== Pre-mRNA-processing factor 19 (Prpf19) in Mus musculus (entries 1 to 227 of 454) ==

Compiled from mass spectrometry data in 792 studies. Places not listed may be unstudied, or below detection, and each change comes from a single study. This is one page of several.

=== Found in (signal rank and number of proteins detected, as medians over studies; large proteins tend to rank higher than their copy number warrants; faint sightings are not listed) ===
* spermatocytes	no. 120 of 7000 (1 study)
* retinal progenitor cells	no. 140 of 4700 (1 study)
* kidney medullary cells	no. 140 of 4200 (1 study)
* mIMCD-3 cells	no. 150 of 5100 (2 studies, 140 to 160)
* cortical neurons (Mus musculus with West Nile virus)	no. 150 of 4800 (1 study)
* blood progenitor cells	no. 210 of 8300 (1 study)
* head	no. 210 of 5800 (1 study)
* preCFU-E bone marrow progenitors	no. 180 of 4400 (1 study)
* spleen T cells	no. 160 of 3300 (1 study)
* Ba/F3 cells	no. 210 of 4900 (3 studies, 130 to 230)
* hepatoma cells	no. 280 of 8600 (1 study)
* spleen B cells	no. 230 of 5900 (2 studies, 230 to 240)
* CGR8 cells	no. 240 of 6000 (1 study)
* BMA3.1A7 cells	no. 230 of 5500 (1 study)
* activated B cells	no. 280 of 7800 (2 studies)
* cancer-associated fibroblasts	no. 240 of 5500 (1 study)
* round spermatids	no. 260 of 6100 (2 studies)
* J774A.1 cells	no. 190 of 3200 (2 studies, 160 to 220)
* preMegE bone marrow progenitors	no. 230 of 4200 (1 study)
* posterior presomitic mesoderm	no. 310 of 7400 (1 study)
* MutuDC cells	no. 290 of 6400 (1 study)
* lineage-negative bone marrow cells	no. 230 of 4000 (1 study)
* somites	no. 320 of 7500 (1 study)
* anterior presomitic mesoderm	no. 320 of 7500 (1 study)
* forebrain excitatory neurons	no. 250 of 4700 (1 study)
* Hoxb8-FL cells	no. 190 of 2600 (1 study)
* AML cells	no. 280 of 5600 (1 study)
* lung adenocarcinoma cells	no. 280 of 5500 (1 study)
* B cells	no. 300 of 6000 (3 studies, 140 to 980)
* spermatogonia	no. 300 of 5900 (2 studies, 160 to 440)
* neural stem cells	no. 230 of 3600 (4 studies, 140 to 650)
* orthotopic ovarian tumor	no. 120 of 930 (1 study)
* E0771 cells	no. 310 of 6000 (1 study)
* spinal cord stem cell cultures	no. 280 of 4900 (1 study)
* MEF cells	no. 280 of 5100 (1 study)
* intestinal epithelial cells	no. 340 of 7300 (1 study)
* neocortex	no. 300 of 5100 (1 study)
* cytotoxic T cells	no. 350 of 6600 (5 studies, 240 to 480)
* inhibitory forebrain neurons	no. 260 of 3800 (1 study)
* splenic CD4+ T cells	no. 180 of 1700 (1 study)
* cortical projection neurons	no. 170 of 1400 (1 study)
* small cell lung cancer cells	no. 340 of 5700 (1 study)
* CD4+ T cells	no. 350 of 6100 (9 studies, middle half 250 to 390)
* iKras PDAC cells	no. 330 of 5100 (1 study)
* neuroblastoma tumor	no. 420 of 8200 (2 studies, 350 to 490)
* fetal liver HSPCs	no. 280 of 3800 (1 study)
* hematopoietic progenitor cells	no. 380 of 6600 (1 study)
* LSK hematopoietic stem and progenitor cells	no. 180 of 1500 (1 study)
* gastruloids	no. 340 of 5000 (1 study)
* T cells	no. 340 of 5100 (4 studies, 170 to 400)
* bone marrow pro/pre-B cells	no. 310 of 4200 (1 study)
* IMG microglial cells	no. 430 of 7700 (2 studies, 400 to 460)
* CD8+ T cells	no. 400 of 6500 (15 studies, middle half 300 to 510)
* embryonic stem cells	no. 350 of 4900 (26 studies, middle half 290 to 470)
* CT26 cells	no. 230 of 2100 (1 study)
* pluripotent stem cells	no. 430 of 7000 (1 study)
* marginal zone B cells	no. 360 of 4900 (1 study)
* leukemia stem cells	no. 400 of 6100 (2 studies, 230 to 570)
* splenic marginal zone B cells	no. 360 of 4900 (1 study)
* Hoxb8 progenitor cells	no. 360 of 4800 (1 study)
* cortical thymic epithelial cells	no. 280 of 2900 (1 study)
* rod photoreceptors	no. 170 of 1100 (1 study)
* microglia	no. 400 of 5600 (10 studies, middle half 350 to 680)
* NCU10K cells	no. 320 of 3600 (1 study)
* ovary	no. 450 of 6900 (2 studies, 300 to 590)
* liver endothelial cells	no. 350 of 4100 (1 study)
* primary myoblasts	no. 400 of 5000 (2 studies, 270 to 520)
* spinal cord macrophages	no. 510 of 8400 (1 study)
* spinal cord neural stem cells	no. 410 of 5400 (1 study)
* cortical cultures (Mus musculus with Human alphaherpesvirus 1)	no. 360 of 4100 (1 study)
* MIN6 cells	no. 430 of 5600 (2 studies, 400 to 450)
* 3T3-L1 adipocytes	no. 310 of 3000 (1 study)
* natural killer cells	no. 390 of 4600 (2 studies, 340 to 430)
* Neuro-2a cells	no. 410 of 5200 (4 studies, 180 to 450)
* glomeruli	no. 570 of 9700 (1 study)
* dentate gyrus granule cell layer	no. 350 of 3700 (1 study)
* cardiac outflow tract	no. 460 of 6200 (1 study)
* pre-B cells	no. 330 of 3000 (2 studies, 240 to 410)
* bone marrow monocytes	no. 380 of 4100 (1 study)
* C2C12 cells	no. 480 of 6100 (2 studies, 440 to 510)
* BV-2 cells	no. 480 of 6000 (5 studies, 320 to 610)
* AML12 cells	no. 400 of 4100 (3 studies, 390 to 460)
* NIH-3T3 cells	no. 420 of 4600 (8 studies, middle half 400 to 510)
* naive CD8+ T cells	no. 430 of 4700 (2 studies, 340 to 530)
* hematopoietic stem cells	no. 250 of 1500 (3 studies, 180 to 680)
* bone marrow	no. 430 of 4400 (4 studies, 340 to 700)
* neural progenitor cells	no. 310 of 2400 (3 studies, 200 to 360)
* Y1 cells	no. 380 of 3400 (1 study)
* T-cell blasts	no. 430 of 4100 (1 study)
* glomerular endothelial cells	no. 420 of 4000 (1 study)
* neural retina	no. 540 of 6200 (2 studies, 460 to 610)
* muscle stem cells	no. 520 of 5900 (2 studies, 420 to 620)
* γδT17 cells	no. 530 of 6100 (1 study)
* RAW264.7 cells	no. 480 of 4900 (5 studies, 270 to 640)
* tenocytes	no. 550 of 6200 (1 study)
* immortalized bone marrow-derived macrophages	no. 470 of 4400 (5 studies, 240 to 730)
* CLU177 cells	no. 450 of 4100 (1 study)
* testis	no. 510 of 5200 (9 studies, middle half 490 to 750)
* cortical cultures	no. 460 of 4200 (1 study)
* cortical neurons	no. 500 of 4900 (9 studies, middle half 320 to 790)
* intestinal organoids	no. 490 of 4600 (3 studies, 350 to 770)
* colon epithelium (Mus musculus with Citrobacter rodentium)	no. 570 of 6300 (1 study)
* lung tumor-derived cells	no. 310 of 1800 (1 study)
* cortical GFP-negative cells	no. 460 of 3900 (2 studies, 370 to 550)
* blood basophils	no. 450 of 3700 (1 study)
* kidney glomerulus	no. 720 of 8800 (1 study)
* embryonic fibroblasts	no. 540 of 4800 (26 studies, middle half 450 to 670)
* lymph node T cells	no. 650 of 7000 (1 study)
* pancreatic epithelial cells	no. 580 of 5400 (1 study)
* tail tendon	no. 390 of 2300 (1 study)
* large intestine	no. 680 of 7300 (1 study)
* immortalized macrophages	no. 470 of 3400 (2 studies, 430 to 510)
* LM3 cells	no. 620 of 5800 (1 study)
* NSC-34 cells	no. 650 of 6300 (1 study)
* cochlea	no. 290 of 1300 (1 study)
* mammary tumor cells	no. 430 of 2800 (2 studies, 200 to 660)
* bEnd.3 cells	no. 600 of 5300 (2 studies, 540 to 660)
* preosteoclasts	no. 620 of 5600 (1 study)
* calvaria	no. 560 of 4600 (1 study)
* osteoclasts	no. 490 of 3400 (1 study)
* naive CD4+ T cells	no. 490 of 3500 (4 studies, 320 to 600)
* activated splenocytes	no. 600 of 5000 (1 study)
* alveolar type 2 cells	no. 520 of 3700 (1 study)
* small intestine	no. 660 of 6000 (2 studies, 650 to 660)
* fibroblasts	no. 680 of 6400 (2 studies, 240 to 1100)
* ileum	no. 530 of 3800 (2 studies, 280 to 770)
* mesangial cells	no. 500 of 3500 (1 study)
* cone photoreceptors	no. 290 of 1100 (1 study)
* EpH4 cells	no. 360 of 1800 (1 study)
* pancreatic cancer cells	no. 730 of 7100 (1 study)
* embryonic cerebral cortex	no. 680 of 6200 (2 studies, 580 to 780)
* colon epithelial cells	no. 610 of 4700 (5 studies, 330 to 1200)
* thymus	no. 790 of 7800 (3 studies, 400 to 910)
* blastocyst	no. 580 of 4200 (5 studies, 280 to 670)
* B16-F10 cells	no. 790 of 7400 (1 study)
* intestine	no. 710 of 6000 (4 studies, 410 to 1800)
* primary neurons	no. 900 of 9200 (1 study)
* lung tumor	no. 660 of 5000 (2 studies, 340 to 980)
* MPC3 cells	no. 470 of 2500 (1 study)
* stomach	no. 830 of 7700 (3 studies, 730 to 930)
* cultured microglia	no. 800 of 7000 (1 study)
* brain endothelial cells	no. 580 of 3700 (6 studies, 440 to 1100)
* spleen	no. 740 of 6100 (13 studies, middle half 420 to 860)
* forearm bone	no. 770 of 6400 (1 study)
* Pfa1 embryonic fibroblasts	no. 420 of 1900 (1 study)
* peritoneal mast cells	no. 670 of 4700 (1 study)
* peritoneal exudate cells	no. 680 of 4700 (1 study)
* mini-oocytes	no. 770 of 6000 (1 study)
* cerebral microvessels	no. 480 of 2300 (1 study)
* retina	no. 550 of 3000 (16 studies, middle half 430 to 680)
* Pfa1 cells	no. 640 of 4100 (1 study)
* lung fibroblasts	no. 840 of 7100 (1 study)
* nucleus pulposus	no. 660 of 4300 (1 study)
* gastric epithelial cells	no. 670 of 4400 (1 study)
* pelvis	no. 790 of 6100 (1 study)
* Hepa 1-6 cells	no. 800 of 6100 (2 studies, 710 to 880)
* hippocampal CA pyramidal cell layer	no. 630 of 3800 (1 study)
* distal colon	no. 800 of 6000 (1 study)
* embryo head	no. 900 of 7400 (1 study)
* activated T cells	no. 500 of 2300 (1 study)
* Hoxb8-derived neutrophils	no. 660 of 3900 (1 study)
* pancreatic islets	no. 800 of 5700 (6 studies, 660 to 1000)
* podocytes	no. 790 of 5500 (2 studies, 600 to 970)
* proximal colon	no. 820 of 5900 (1 study)
* colon (Mus musculus with Citrobacter rodentium)	no. 740 of 4700 (1 study)
* bone marrow-derived macrophages	no. 650 of 3600 (13 studies, middle half 560 to 850)
* small intestine epithelium	no. 710 of 4200 (2 studies, 690 to 740)
* thoracic aorta	no. 980 of 7900 (1 study)
* macrophages	no. 820 of 5500 (2 studies, 710 to 940)
* paw skin	no. 930 of 6900 (2 studies, 830 to 1000)
* splenic red pulp macrophages	no. 900 of 6400 (1 study)
* induced regulatory T cells	no. 690 of 3800 (1 study)
* bone marrow neutrophils	no. 690 of 3700 (4 studies, 550 to 1200)
* J774A.1 cells (Mus musculus with Mycobacterium smegmatis)	no. 240 of 430 (1 study)
* mixed forebrain culture	no. 660 of 3300 (1 study)
* pancreatic beta cells	no. 600 of 2700 (2 studies, 350 to 850)
* intestinal juice	no. 220 of 370 (1 study)
* lymph node fibroblastic reticular cells	no. 610 of 2800 (1 study)
* sublingual gland	no. 730 of 3900 (1 study)
* jejunum	no. 800 of 4500 (4 studies, 460 to 1500)
* activated CD4+ T cells	no. 810 of 4600 (2 studies, 720 to 900)
* LLC cells	no. 900 of 5500 (1 study)
* lens	no. 680 of 3100 (2 studies, 530 to 830)
* lung neutrophils	no. 770 of 4000 (2 studies, 650 to 900)
* hippocampal neurons	no. 1100 of 7300 (2 studies, 770 to 1300)
* Paneth cells	no. 840 of 4600 (1 study)
* KPK cells	no. 760 of 3700 (1 study)
* dorsal root ganglion	no. 1100 of 7900 (3 studies, 840 to 1100)
* forepaw	no. 750 of 3500 (1 study)
* Paneth cells (Mus musculus with Salmonella enterica)	no. 870 of 4600 (1 study)
* abscess interface (Mus musculus with Staphylococcus aureus)	no. 610 of 2200 (1 study)
* reprogrammed hepatocytes	no. 810 of 3800 (1 study)
* lung	no. 960 of 5400 (20 studies, middle half 710 to 1400)
* muscle satellite cells	no. 680 of 2700 (1 study)
* blood myeloid cells	no. 1000 of 6000 (1 study)
* RAW264.7 cells (Mus musculus with Streptococcus suis)	no. 700 of 2800 (1 study)
* kidney tubules	no. 1000 of 6100 (2 studies, 970 to 1100)
* forebrain	no. 1200 of 7600 (1 study)
* femur	no. 820 of 3700 (2 studies, 800 to 830)
* submandibular gland	no. 830 of 3900 (1 study)
* astrocytes	no. 1100 of 6800 (2 studies, 970 to 1300)
* colon	no. 780 of 3300 (12 studies, middle half 720 to 920)
* N9 microglia	no. 1100 of 6300 (1 study)
* cecum	no. 880 of 4200 (1 study)
* morula	no. 890 of 4300 (2 studies, 800 to 990)
* colon crypt stem cells	no. 550 of 1600 (1 study)
* hepatocytes	no. 970 of 4900 (4 studies, 720 to 1900)
* TtT/GF cells	no. 620 of 2000 (1 study)
* aortic root	no. 690 of 2400 (1 study)
* peritoneal macrophages	no. 1200 of 6800 (1 study)
* colon enterocytes	no. 550 of 1500 (1 study)
* cerebellum	no. 860 of 3600 (11 studies, middle half 640 to 1100)
* pancreatic cancer organoids	no. 1000 of 5100 (1 study)
* embryo	no. 1100 of 5400 (2 studies, 260 to 1900)
* RIL-175 cells	no. 630 of 1900 (1 study)
* olfactory bulb	no. 880 of 3600 (3 studies, 520 to 1500)
* visceral adipose tissue	no. 1200 of 6300 (2 studies, 890 to 1500)
* KP-1 cells	no. 900 of 3600 (1 study)
* pancreas	no. 1300 of 7400 (2 studies)
* subcutaneous adipose tissue	no. 1200 of 6200 (2 studies, 910 to 1500)
* colon absorptive progenitor cells	no. 610 of 1600 (1 study)
* calvarial osteoblasts	no. 1100 of 4800 (1 study)
* aorta	no. 1000 of 4400 (3 studies, 690 to 1700)
* ML-1 cells	no. 1300 of 7000 (1 study)
* gonadal adipose tissue	no. 1200 of 6400 (1 study)
* pericytes	no. 1100 of 5000 (1 study)
* pulmonary artery smooth muscle cells	no. 740 of 2200 (1 study)